# Staphylococcus aureus araB – Ribulokinase

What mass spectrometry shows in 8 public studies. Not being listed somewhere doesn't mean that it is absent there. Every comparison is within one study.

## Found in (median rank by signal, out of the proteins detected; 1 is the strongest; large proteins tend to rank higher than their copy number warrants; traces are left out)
  cultured cells  #770 of 1700 (6 studies, 560 to 1300)

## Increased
  6 h vs 3 h of growth — cells of Staphylococcus aureus USA300 LAC grown in TSB — 1.7x (n=4)
  growth on bovine serum vs growth on BHI — Staphylococcus aureus JE2 (MRSA) cultures grown on agar — 2.3x (n=5)
  growth in milk vs growth on BHI — Staphylococcus aureus JE2 (MRSA) cultures grown on agar — 2.3x (n=5)

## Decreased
  crizotinib (0.5x MIC, 2 h) vs untreated — S. aureus Newman cultured in TSB — 1.7x (n=3)
  6 µM L15 (5 h) vs DMSO — Staphylococcus aureus USA300 Lac (JE2) cells — 2.3x (n=4)